**Chlorocebus sabaeus STX4, Syntaxin 4**

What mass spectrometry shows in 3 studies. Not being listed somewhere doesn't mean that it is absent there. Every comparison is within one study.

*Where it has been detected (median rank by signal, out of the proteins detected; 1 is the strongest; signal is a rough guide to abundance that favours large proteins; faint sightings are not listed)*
• Vero E6 cells  no. 1600 of 4000 (1 study)
• Vero E6 cells (Chlorocebus sabaeus with Severe acute respiratory syndrome coronavirus 2)  no. 2200 of 4300 (2 studies, 2200 to 2300)
• COS-7 cells  no. 4400 of 7900 (1 study)